# Atp2b3, Calcium-transporting ATPase in Mus musculus

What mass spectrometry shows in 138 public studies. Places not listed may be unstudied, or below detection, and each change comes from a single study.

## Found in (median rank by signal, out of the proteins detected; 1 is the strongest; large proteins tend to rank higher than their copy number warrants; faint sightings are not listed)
cerebellum — rank 210 of 3600 (7 studies, 34 to 570)
Purkinje cells — rank 240 of 2600 (1 study)
brain endothelial cells — rank 400 of 4900 (4 studies, 270 to 740)
dentate gyrus — rank 400 of 4700 (1 study)
thalamus — rank 620 of 8800 (1 study)
brain — rank 500 of 5600 (29 studies, middle half 300 to 810)
medial prefrontal cortex — rank 330 of 2400 (1 study)
hypothalamus — rank 540 of 6200 (4 studies, 470 to 630)
cerebral cortex — rank 520 of 5600 (8 studies, middle half 380 to 660)
hippocampus — rank 460 of 4200 (23 studies, middle half 370 to 610)
prefrontal cortex — rank 550 of 5600 (4 studies, 260 to 1200)
striatum — rank 510 of 4600 (8 studies, middle half 290 to 770)
cortex — rank 550 of 4200 (3 studies, 410 to 700)
motor cortex — rank 400 of 2100 (1 study)
forebrain — rank 650 of 4700 (2 studies, 560 to 740)
mixed forebrain culture — rank 620 of 3300 (1 study)
cultured hippocampal neurons — rank 760 of 4400 (1 study)
primary neurons — rank 1300 of 9200 (1 study)
stomach — rank 1200 of 7700 (1 study)
hippocampal neurons — rank 1400 of 7300 (2 studies, 850 to 2000)
gonadal white adipocytes — rank 1500 of 7600 (1 study)
cortico-hippocampal neurons — rank 1100 of 4000 (1 study)
circle of Willis — rank 1300 of 4000 (1 study)
cortical neurons — rank 1600 of 6000 (5 studies, 660 to 3900)
hippocampal slice culture — rank 890 of 1800 (1 study)
midbrain — rank 1900 of 5100 (1 study)
retina — rank 1700 of 3800 (6 studies, 960 to 2100)
Th2 cells — rank 2500 of 7100 (1 study)
skeletal muscle — rank 2200 of 5100 (2 studies, 1600 to 2700)
preosteoclasts — rank 2300 of 5600 (1 study)
astrocytes — rank 2500 of 6200 (1 study)
kidney — rank 3900 of 9400 (2 studies, 2300 to 5500)
proximal colon — rank 3300 of 5900 (1 study)
sperm — rank 2900 of 4700 (2 studies, 2600 to 3300)
T cells — rank 3400 of 6100 (1 study)
ileum — rank 3700 of 6100 (1 study)
microglia — rank 3900 of 6300 (3 studies, 220 to 4400)
lymph node T cells — rank 4100 of 7000 (1 study)
embryonic fibroblasts — rank 4200 of 6900 (1 study)
distal colon — rank 3900 of 6000 (1 study)
CD4+ T cells — rank 4300 of 7100 (2 studies, 3900 to 4800)
thoracic aorta — rank 4800 of 7900 (1 study)
CD8+ T cells — rank 4800 of 7700 (1 study)
cultured microglia — rank 4600 of 7000 (1 study)
IMG microglial cells — rank 5200 of 8300 (1 study)
testis — rank 6300 of 9600 (2 studies, 5600 to 7000)

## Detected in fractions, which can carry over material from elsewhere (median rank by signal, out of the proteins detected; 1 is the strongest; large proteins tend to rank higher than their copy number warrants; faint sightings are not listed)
striatum, synaptosomes — rank 160 of 7800 (1 study)
forebrain, integral membranes — rank 110 of 1900 (1 study)
hippocampus, autophagic vesicles — rank 110 of 1800 (1 study)
brain, synaptoneurosomes — rank 180 of 4300 (1 study)
brain and spinal cord, myelin — rank 210 of 4400 (1 study)
cerebral cortex, synaptoneurosomes — rank 300 of 8600 (1 study)
hippocampus, synaptosomes — rank 260 of 5600 (2 studies, 69 to 440)
inferior colliculus, synaptosome-enriched P2 fraction — rank 380 of 4700 (1 study)
cerebral cortex, synaptic membranes — rank 230 of 1100 (1 study)
cerebral cortex, synaptosomes — rank 650 of 8100 (1 study)
brain, mitochondria — rank 400 of 2400 (3 studies, 250 to 520)
kidney, extracted fraction — rank 410 of 2300 (1 study)
brain, myelin — rank 350 of 1600 (1 study)
cerebellar neurons, axons — rank 310 of 1100 (1 study)
hippocampus, cytosol — rank 1200 of 7800 (1 study)
cerebral cortex, cytosol — rank 1300 of 8200 (1 study)
spinal cord, insoluble fraction — rank 1000 of 3800 (1 study)

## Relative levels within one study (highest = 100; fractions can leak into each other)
brain 100, liver 20, kidney 16
brain 100, kidney 19, liver 18
brain 100, large intestine 4
cerebellum 100, hippocampus 61, tectum 61, frontal cortex 51, down to olfactory bulb 30

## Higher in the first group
4 weeks vs 1 week of age — brain of C57BL/6J mice — 2.7-fold (n=9)

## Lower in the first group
medium from Atg7 knockout adipocytes vs medium from wild type adipocytes, both on high-fat diet — medium conditioned for 24 h by gonadal white adipose tissue adipocytes from high-fat-diet-fed mice — 2.5-fold (n=4)
4F mini-oocytes (day 21) vs in vivo fully grown oocytes — oocyte-like cells (mini-oocytes) induced in culture from mouse embryonic stem cells vs fully grown oocytes collected from ovaries of mice — 2.4-fold (n=3)
8F mini-oocytes (day 21) vs in vivo fully grown oocytes — oocyte-like cells (mini-oocytes) induced in culture from mouse embryonic stem cells vs fully grown oocytes collected from ovaries of mice — 2-fold (n=3)
Mfn2 knockout vs control, at 8 weeks — YFP-high sorted Purkinje neurons of mice — 1.7-fold (n=3)

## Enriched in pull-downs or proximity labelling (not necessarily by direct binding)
anti-RBM5 mouse antibody pull-down vs no-antibody control, R6/2 model — brain tissue of wild-type and R6/2 Huntington's disease model mice, co-immunoprecipitation — quantified only in HD RBM5 mouse Ab (n=4)

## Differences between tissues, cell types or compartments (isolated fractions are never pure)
brain capillary fraction vs whole brain lysate — Mus musculus — 2.4-fold lower (n=4)
isolated brain endothelial cells vs full brain tissue — Mus musculus — 2.1-fold lower (n=4)
cerebellum vs frontal cortex — Mus musculus — 1.8-fold higher (n=8)
kidney vs brain — Mus musculus — 6.4-fold lower (n=2)
kidney vs brain — Mus musculus — 5.4-fold lower (n=2)
liver vs brain — Mus musculus — 4.9-fold lower (n=2)
liver vs brain — Mus musculus — 5.7-fold lower (n=2)

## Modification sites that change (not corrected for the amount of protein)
S315 phosphorylation (Q0VF55): high KCl (56 mM, 5 min) vs low KCl (5.6 mM, 5 min) — cultured hippocampal neurons from mouse embryos (DIV21) — 1.9-fold higher (n=4)
S316 phosphorylation (A2ALL9): pilocarpine-induced status epilepticus vs mock treatment, both 4 h after, diazepam given to both — hippocampus of adult male C57BL/6N mice — 2.2-fold higher (n=4)
T1079 phosphorylation (A2ALL9): pilocarpine-induced status epilepticus vs mock treatment, both 4 h after, diazepam given to both — hippocampus of adult male C57BL/6N mice — 1.4-fold higher (n=4)
T1079 phosphorylation (Q8C048): pilocarpine-induced status epilepticus vs mock treatment, 4 h, both given diazepam — hippocampus of adult male C57BL/6N mice — 2.5-fold higher (n=4)